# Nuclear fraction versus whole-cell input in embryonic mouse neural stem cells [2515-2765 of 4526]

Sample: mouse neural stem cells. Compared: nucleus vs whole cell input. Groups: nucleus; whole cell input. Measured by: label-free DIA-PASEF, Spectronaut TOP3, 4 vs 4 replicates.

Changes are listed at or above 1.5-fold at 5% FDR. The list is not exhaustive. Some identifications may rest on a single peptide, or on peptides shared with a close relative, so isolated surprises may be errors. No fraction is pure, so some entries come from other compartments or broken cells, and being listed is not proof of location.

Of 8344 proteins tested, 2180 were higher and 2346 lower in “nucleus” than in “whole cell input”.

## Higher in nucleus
  Branched-chain alpha-ketoacid dehydrogenase kinase (Bckdk)  2.3x, q=9e-05
  Homeobox protein SIX5 (Six5)  2.3x, q=0.0008
  Poly(U)-binding-splicing factor PUF60 (Puf60)  2.3x, q=4e-05
  Epsin-2 (Epn2)  2.3x, q=0.0001
  General transcription factor IIH subunit 4 (Gtf2h4)  2.3x, q=0.0005
  Ribosome production factor 2 homolog (Rpf2)  2.3x, q=0.0001
  SPARC (Sparc)  2.3x, q=0.0002
  Serine/threonine-protein kinase PAK 4 (Pak4)  2.3x, q=0.0001
  Sal-like protein 2 (Sall2)  2.3x, q=0.0001
  Transcription factor Sp8 (Sp8)  2.3x, q=0.0007
  Kinesin-like protein KIFC1 (Kifc1)  2.3x, q=0.0005
  tRNA pseudouridine synthase-like 1 (Pusl1)  2.3x, q=0.0002
  Transcription initiation factor TFIID subunit 9B (Taf9b)  2.3x, q=0.01
  Cell adhesion molecule-related/down-regulated by oncogenes (Cdon)  2.3x, q=0.0006
  Serine incorporator 2 (Serinc2)  2.3x, q=0.04
  Transcription initiation factor TFIID subunit 10 (Taf10)  2.3x, q=0.0001
  Lamin-B2 (Lmnb2)  2.3x, q=0.007
  Integrator complex subunit 4 (Ints4)  2.3x, q=0.0002
  RuvB-like 2 (Ruvbl2)  2.3x, q=0.0002
  Adrenocortical dysplasia protein (Acd)  2.3x, q=8e-05
  E3 ubiquitin-protein ligase RNF168 (Rnf168)  2.3x, q=0.0001
  Superkiller complex protein 8 (Skic8)  2.2x, q=7e-05
  Vacuolar protein sorting-associated protein 54 (Vps54)  2.2x, q=0.002
  RNA-binding protein 26 (Rbm26)  2.2x, q=7e-05
  Coiled-coil domain-containing protein 77 (Ccdc77)  2.2x, q=0.03
  Krueppel-like factor 7 (Klf7)  2.2x, q=0.004
  Amino acid transporter heavy chain SLC3A2 (Slc3a2)  2.2x, q=0.0003
  Poly [ADP-ribose] polymerase 2 (Parp2)  2.2x, q=6e-05
  SH3 and PX domain-containing protein 2B (Sh3pxd2b)  2.2x, q=0.0001
  Paired amphipathic helix protein Sin3b (Sin3b)  2.2x, q=0.0002
  E3 SUMO-protein ligase PIAS2 (Pias2)  2.2x, q=0.0001
  Solute carrier family 12 member 6 (Slc12a6)  2.2x, q=0.006
  Lysosomal cobalamin transporter ABCD4 (Abcd4)  2.2x, q=0.003
  Proline-rich protein 3 (Prr3)  2.2x, q=0.001
  TAF6-like RNA polymerase II p300/CBP-associated factor-associated factor 65 kDa subunit 6L (Taf6l)  2.2x, q=4e-05
  Protein O-glucosyltransferase 1 (Poglut1)  2.2x, q=0.0001
  Krueppel-like factor 13 (Klf13)  2.2x, q=0.0004
  Dynein light chain 1, cytoplasmic (Dynll1)  2.2x, q=0.0002
  CXXC-type zinc finger protein 1 (Cxxc1)  2.2x, q=0.0002
  Breast cancer metastasis-suppressor 1-like protein (Brms1l)  2.2x, q=0.0003
  Far upstream element-binding protein 1 (Fubp1)  2.2x, q=9e-05
  PALM2-AKAP2 fusion protein (Pakap)  2.2x, q=0.0003
  Nuclear pore glycoprotein p62 (Nup62)  2.2x, q=0.0002
  Junction plakoglobin (Jup)  2.2x, q=0.009
  Mesoderm induction early response protein 2 (Mier2)  2.2x, q=0.001
  Spectrin beta chain, non-erythrocytic 1 (Sptbn1)  2.2x, q=6e-05
  Nuclear pore complex protein Nup93 (Nup93)  2.2x, q=0.0005
  Mediator of RNA polymerase II transcription subunit 18 (Med18)  2.2x, q=0.0002
  Transmembrane protein 231 (Tmem231)  2.2x, q=0.0002
  Centromere protein M (Cenpm)  2.2x, q=0.02
  Mitochondrial import inner membrane translocase subunit TIM14 (Dnajc19)  2.2x, q=0.0001
  Integrator complex subunit 14 (Ints14)  2.2x, q=4e-05
  rRNA-processing protein FCF1 homolog (Fcf1)  2.2x, q=0.0008
  Mediator of RNA polymerase II transcription subunit 17 (Med17)  2.2x, q=8e-05
  Hyccin (Hycc1)  2.2x, q=9e-05
  Mitogen-activated protein kinase kinase kinase 19 (Map3k19)  2.2x, q=0.01
  SWI/SNF-related matrix-associated actin-dependent regulator of chromatin subfamily E member 1-related (Hmg20b)  2.2x, q=0.0001
  RNA-binding protein Nova-1 (Nova1)  2.2x, q=0.0002
  ATP synthase F(0) complex subunit j, mitochondrial (Atp5mj)  2.2x, q=0.01
  Integrator complex subunit 2 (Ints2)  2.2x, q=0.0001
  Homeobox protein EMX2 (Emx2)  2.2x, q=0.005
  Mediator of RNA polymerase II transcription subunit 7 (Med7)  2.2x, q=0.0003
  Volume-regulated anion channel subunit LRRC8A (Lrrc8a)  2.2x, q=0.0002
  Nucleoporin SEH1 (Seh1l)  2.2x, q=0.0005
  Ephrin type-A receptor 2 (Epha2)  2.2x, q=0.001
  Formin-like protein 1 (Fmnl1)  2.2x, q=0.02
  Solute carrier family 35 member C2 (Slc35c2)  2.2x, q=0.02
  AF4/FMR2 family member 3 (Aff3)  2.2x, q=0.004
  Palmitoyltransferase ZDHHC18 (Zdhhc18)  2.2x, q=0.001
  Chromodomain-helicase-DNA-binding protein 8 (Chd8)  2.2x, q=4e-05
  Mediator of RNA polymerase II transcription subunit 19 (Med19)  2.2x, q=0.0004
  Zinc finger and SCAN domain-containing protein 26 (Zscan26)  2.2x, q=9e-05
  Zinc finger protein OZF (Znf146)  2.2x, q=0.0002
  Proline-, glutamic acid- and leucine-rich protein 1 (Pelp1)  2.2x, q=0.0002
  SURP and G-patch domain-containing protein 2 (Sugp2)  2.2x, q=0.0002
  Nuclear factor of activated T-cells 5 (Nfat5)  2.2x, q=0.005
  Spectrin beta chain, erythrocytic (Sptb)  2.2x, q=0.008
  Histone deacetylase complex subunit SAP130 (Sap130)  2.2x, q=0.0001
  5' exonuclease Apollo (Dclre1b)  2.2x, q=0.008
  Hepatoma-derived growth factor-related protein 2 (Hdgfl2)  2.2x, q=0.0001
  Lysine-specific demethylase 6A (Kdm6a)  2.2x, q=7e-05
  Tyrosine-protein kinase receptor Tie-1 (Tie1)  2.2x, q=0.01
  Protein O-mannosyl-transferase TMTC4 (Tmtc4)  2.2x, q=0.04
  Formin-2 (Fmn2)  2.2x, q=0.006
  Nuclear pore complex protein Nup133 (Nup133)  2.2x, q=0.001
  Serine/threonine-protein kinase 35 (Stk35)  2.2x, q=0.002
  Tectonic-3 (Tctn3)  2.2x, q=0.002
  Single-stranded DNA-binding protein 2 (Ssbp2)  2.2x, q=7e-05
  Transcriptional adapter 1 (Tada1)  2.2x, q=8e-05
  Integrin alpha-5 (Itga5)  2.2x, q=0.001
  Little elongation complex subunit 2 (Ice2)  2.2x, q=0.0001
  DNA polymerase epsilon subunit 3 (Pole3)  2.2x, q=0.0001
  U3 small nucleolar RNA-associated protein NOL7 (Nol7)  2.2x, q=0.0002
  Transcription regulator protein BACH2 (Bach2)  2.2x, q=0.0002
  RAD51-associated protein 1 (Rad51ap1)  2.2x, q=0.0002
  Eomesodermin homolog (Eomes)  2.2x, q=2e-05
  Protein MMS22-like (Mms22l)  2.2x, q=7e-05
  BUD13 homolog (Bud13)  2.2x, q=0.001
  Protein disulfide-isomerase A5 (Pdia5)  2.2x, q=2e-05
  Small ubiquitin-related modifier 1 (Sumo1)  2.2x, q=0.0005
  Agrin (Agrn)  2.2x, q=0.004
  POC1 centriolar protein homolog B (Poc1b)  2.2x, q=0.01
  2-oxoglutarate and iron-dependent oxygenase domain-containing protein 3 (Ogfod3)  2.2x, q=0.0005
  Cadherin-13 (Cdh13)  2.2x, q=0.007
  RNA-binding protein 42 (Rbm42)  2.2x, q=0.0001
  Serine/threonine-protein kinase PDIK1L (Pdik1l)  2.2x, q=0.005
  Ubiquitin carboxyl-terminal hydrolase 1 (Usp1)  2.2x, q=0.0001
  Zinc finger protein 64 (Zfp64)  2.2x, q=0.003
  Transcription elongation factor, mitochondrial (Tefm)  2.2x, q=0.0005
  DNA-directed RNA polymerases I, II, and III subunit RPABC2 (Polr2f)  2.2x, q=0.006
  Cyclin-dependent kinase 12 (Cdk12)  2.1x, q=0.0003
  PAT complex subunit Asterix (Wdr83os)  2.1x, q=0.001
  Collagen alpha-2(VI) chain (Col6a2)  2.1x, q=0.006
  Exosome complex component MTR3 (Exosc6)  2.1x, q=0.0001
  NEDD4-binding protein 2-like 2 (N4bp2l2)  2.1x, q=0.0002
  FERM, ARHGEF and pleckstrin domain-containing protein 2 (Farp2)  2.1x, q=0.002
  Protein O-mannosyl-transferase 2 (Pomt2)  2.1x, q=0.001
  Polycomb group RING finger protein 5 (Pcgf5)  2.1x, q=0.009
  Signal-induced proliferation-associated protein 1 (Sipa1)  2.1x, q=0.0007
  Protein AF-9 (Mllt3)  2.1x, q=0.0006
  Basement membrane-specific heparan sulfate proteoglycan core protein (Hspg2)  2.1x, q=0.002
  Serine/arginine-rich splicing factor 3 (Srsf3)  2.1x, q=0.001
  Polyhomeotic-like protein 1 (Phc1)  2.1x, q=0.001
  Protein SPT2 homolog (Spty2d1)  2.1x, q=0.0005
  Beta-hexosaminidase subunit beta (Hexb)  2.1x, q=0.0004

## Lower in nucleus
  Tubulin beta-4A chain (Tubb4a)  2.7x, q=0.003
  Coiled-coil domain-containing protein 43 (Ccdc43)  2.7x, q=2e-05
  Endophilin-A1 (Sh3gl2)  2.7x, q=0.01
  Ubiquitin-associated domain-containing protein 1 (Ubac1)  2.6x, q=0.0002
  Checkpoint protein HUS1 (Hus1)  2.6x, q=0.001
  Kinesin-like protein KIF15 (Kif15)  2.6x, q=0.0005
  Dual specificity mitogen-activated protein kinase kinase 1 (Map2k1)  2.6x, q=5e-05
  Receptor-interacting serine/threonine-protein kinase 1 (Ripk1)  2.6x, q=0.006
  Hepatocyte growth factor-regulated tyrosine kinase substrate (Hgs)  2.6x, q=0.0002
  Tubulin alpha-1C chain (Tuba1c)  2.6x, q=0.001
  Diphosphoinositol polyphosphate phosphohydrolase 2 (Nudt4)  2.6x, q=0.001
  Phosphatidylinositol-3-phosphate phosphatase MTMR7 (Mtmr7)  2.6x, q=0.0001
  Uncharacterized protein C15orf39 homolog (Q3TEI4)  2.6x, q=0.02
  Rho guanine nucleotide exchange factor 10 (Arhgef10)  2.6x, q=0.001
  Large ribosomal subunit protein eL34 (Rpl34)  2.6x, q=0.0001
  Dymeclin (Dym)  2.6x, q=0.003
  Caytaxin (Atcay)  2.6x, q=0.0007
  Centromere/kinetochore protein zw10 homolog (Zw10)  2.6x, q=9e-05
  CTTNBP2 N-terminal-like protein (Cttnbp2nl)  2.6x, q=0.0001
  Ganglioside-induced differentiation-associated protein 1-like 1 (Gdap1l1)  2.6x, q=0.005
  Eukaryotic translation initiation factor 3 subunit E (Eif3e)  2.6x, q=3e-05
  Biorientation of chromosomes in cell division protein 1 (Bod1)  2.6x, q=0.001
  Autophagy-related protein 16-1 (Atg16l1)  2.6x, q=0.0001
  Protein enabled homolog (Enah)  2.6x, q=8e-05
  Grancalcin (Gca)  2.6x, q=0.0001
  Eukaryotic translation initiation factor 2 subunit 3, X-linked (Eif2s3x)  2.6x, q=1e-05
  LIM and cysteine-rich domains protein 1 (Lmcd1)  2.6x, q=0.002
  WD repeat-containing protein 47 (Wdr47)  2.6x, q=1e-05
  DDB1- and CUL4-associated factor 15 (Dcaf15)  2.6x, q=0.01
  Ubiquinol-cytochrome c reductase complex assembly factor 4 (Uqcc4)  2.6x, q=0.02
  Large ribosomal subunit protein eL30 (Rpl30)  2.6x, q=7e-05
  PITH domain-containing protein 1 (Pithd1)  2.6x, q=0.0002
  Uncharacterized protein C1orf50 homolog (Q5EBG8)  2.6x, q=0.007
  Dynein light chain roadblock-type 1 (Dynlrb1)  2.6x, q=0.001
  Elongator complex protein 4 (Elp4)  2.6x, q=6e-06
  KICSTOR complex protein kaptin (Kptn)  2.6x, q=0.0001
  Probable E3 ubiquitin-protein ligase IRF2BPL (Irf2bpl)  2.6x, q=0.0001
  Threonine--tRNA ligase 1, cytoplasmic (Tars1)  2.6x, q=7e-06
  Protein C19orf12 homolog (Q8WUR0)  2.6x, q=0.0007
  Eukaryotic translation initiation factor 4 gamma 3 (Eif4g3)  2.6x, q=8e-05
  DNA mismatch repair protein Msh6 (Msh6)  2.6x, q=1e-05
  RCC1 and BTB domain-containing protein 2 (Rcbtb2)  2.6x, q=2e-05
  N-acetylglucosamine-6-phosphate deacetylase (Amdhd2)  2.6x, q=0.001
  Protein KTI12 homolog (Kti12)  2.6x, q=2e-05
  EKC/KEOPS complex subunit Tp53rkb (Tp53rkb)  2.6x, q=3e-05
  Elongin-C (Eloc)  2.6x, q=5e-05
  tRNA (carboxymethyluridine(34)-5-O)-methyltransferase ALKBH8 (Alkbh8)  2.6x, q=0.0001
  BAG family molecular chaperone regulator 5 (Bag5)  2.6x, q=8e-06
  Glucosamine-6-phosphate deaminase 1 (Gnpda1)  2.6x, q=0.006
  ERI1 exoribonuclease 3 (Eri3)  2.6x, q=6e-06
  Endophilin-B2 (Sh3glb2)  2.6x, q=0.001
  Eukaryotic translation initiation factor 3 subunit H (Eif3h)  2.6x, q=8e-05
  Serine-threonine kinase receptor-associated protein (Strap)  2.6x, q=9e-06
  Fructose-bisphosphate aldolase C (Aldoc)  2.6x, q=0.0009
  Ubiquitin carboxyl-terminal hydrolase 38 (Usp38)  2.6x, q=0.0002
  Aftiphilin (Aftph)  2.6x, q=0.0003
  Ubiquitin-associated protein 2 (Ubap2)  2.6x, q=6e-05
  Serine/threonine-protein kinase Chk1 (Chek1)  2.6x, q=0.003
  Ubiquitin carboxyl-terminal hydrolase 10 (Usp10)  2.6x, q=0.0001
  Serine/threonine-protein kinase 3 (Stk3)  2.6x, q=0.0002
  Sorting nexin-15 (Snx15)  2.6x, q=0.01
  G-protein coupled receptor-associated sorting protein 2 (Gprasp2)  2.6x, q=0.0007
  Rapamycin-insensitive companion of mTOR (Rictor)  2.6x, q=0.01
  Serine/threonine-protein kinase Nek7 (Nek7)  2.6x, q=0.0004
  Paxillin (Pxn)  2.6x, q=0.002
  tRNA-queuosine alpha-mannosyltransferase (Gtdc1)  2.5x, q=0.001
  Heat shock 70 kDa protein 14 (Hspa14)  2.5x, q=2e-05
  COMM domain-containing protein 6 (Commd6)  2.5x, q=0.004
  Vacuolar protein sorting-associated protein 28 homolog (Vps28)  2.5x, q=6e-05
  Small COPII coat GTPase SAR1A (Sar1a)  2.5x, q=0.002
  Mastermind-like domain-containing protein 1 (Mamld1)  2.5x, q=0.001
  Ribonuclease H2 subunit C (Rnaseh2c)  2.5x, q=0.0008
  Golgi to ER traffic protein 4 homolog (Get4)  2.5x, q=3e-05
  Tripartite motif-containing protein 44 (Trim44)  2.5x, q=0.002
  Protein arginine N-methyltransferase 6 (Prmt6)  2.5x, q=0.0003
  PDZ domain-containing protein GIPC1 (Gipc1)  2.5x, q=2e-05
  Multivesicular body subunit 12B (Mvb12b)  2.5x, q=9e-05
  Zinc finger SWIM domain-containing protein 8 (Zswim8)  2.5x, q=0.0001
  VPS35 endosomal protein-sorting factor-like (Vps35l)  2.5x, q=0.0004
  Mannose-1-phosphate guanylyltransferase regulatory subunit alpha (Gmppa)  2.5x, q=0.001
  GRIP and coiled-coil domain-containing protein 1 (Gcc1)  2.5x, q=0.0005
  U5 small nuclear ribonucleoprotein TSSC4 (Tssc4)  2.5x, q=0.0002
  Phosducin-like protein 3 (Pdcl3)  2.5x, q=1e-05
  Dihydropyrimidinase-related protein 4 (Dpysl4)  2.5x, q=7e-05
  CREB-regulated transcription coactivator 1 (Crtc1)  2.5x, q=0.006
  General vesicular transport factor p115 (Uso1)  2.5x, q=2e-05
  Small ribosomal subunit protein eS1 (Rps3a)  2.5x, q=6e-05
  Hexokinase-2 (Hk2)  2.5x, q=0.0003
  Trafficking protein particle complex subunit 12 (Trappc12)  2.5x, q=4e-05
  ADP-ribosylation factor-like protein 6 (Arl6)  2.5x, q=0.001
  Tuberin (Tsc2)  2.5x, q=0.0007
  Cytosol aminopeptidase (Lap3)  2.5x, q=0.002
  Peflin (Pef1)  2.5x, q=1e-05
  Survival motor neuron protein (Smn1)  2.5x, q=0.0004
  Small ribosomal subunit protein eS8 (Rps8)  2.5x, q=6e-05
  N-acylglucosamine 2-epimerase (Renbp)  2.5x, q=0.008
  RNA polymerase II subunit A C-terminal domain phosphatase SSU72 (Ssu72)  2.5x, q=0.008
  Hamartin (Tsc1)  2.5x, q=2e-05
  FAS-associated factor 1 (Faf1)  2.5x, q=2e-05
  Small ribosomal subunit protein uS12 (Rps23)  2.5x, q=0.003
  Inositol-tetrakisphosphate 1-kinase (Itpk1)  2.5x, q=0.007
  Neurocan core protein (Ncan)  2.5x, q=1e-05
  Selenocysteine-specific elongation factor (Eefsec)  2.5x, q=1e-05
  3-mercaptopyruvate sulfurtransferase (Mpst)  2.5x, q=0.0004
  Large ribosomal subunit protein eL20 (Rpl18a)  2.5x, q=7e-05
  Phosphoacetylglucosamine mutase (Pgm3)  2.5x, q=0.0002
  Huntingtin-interacting protein K (Hypk)  2.5x, q=0.001
  DnaJ homolog subfamily A member 2 (Dnaja2)  2.5x, q=3e-05
  HEAT repeat-containing protein 6 (Heatr6)  2.5x, q=0.001
  Vacuolar fusion protein CCZ1 homolog (Ccz1)  2.5x, q=3e-05
  Large ribosomal subunit protein eL29 (Rpl29)  2.5x, q=0.0001
  Dual E2 ubiquitin-conjugating enzyme/E3 ubiquitin-protein ligase BIRC6 (Birc6)  2.5x, q=0.0001
  E3 ubiquitin-protein transferase MAEA (Maea)  2.5x, q=4e-05
  Kelch domain-containing protein 4 (Klhdc4)  2.5x, q=2e-05
  Eukaryotic translation initiation factor 3 subunit D (Eif3d)  2.5x, q=9e-05
  RAB11-binding protein RELCH (Relch)  2.5x, q=0.0002
  Ataxin-2-like protein (Atxn2l)  2.5x, q=2e-05
  N-lysine methyltransferase SMYD2 (Smyd2)  2.5x, q=0.0006
  18S rRNA aminocarboxypropyltransferase (Tsr3)  2.5x, q=7e-05
  Large ribosomal subunit protein eL39 (Rpl39)  2.4x, q=0.0003
  Sodium channel protein type 8 subunit alpha (Scn8a)  2.4x, q=0.003
  SERPINE1 mRNA-binding protein 1 (Serbp1)  2.4x, q=0.0001
  AP-3 complex subunit beta-1 (Ap3b1)  2.4x, q=0.0001
  Nonsense-mediated mRNA decay factor SMG9 (Smg9)  2.4x, q=0.0001
  60S ribosomal export protein NMD3 (Nmd3)  2.4x, q=0.0003
  Phosphatidylinositol 3-kinase regulatory subunit beta (Pik3r2)  2.4x, q=0.008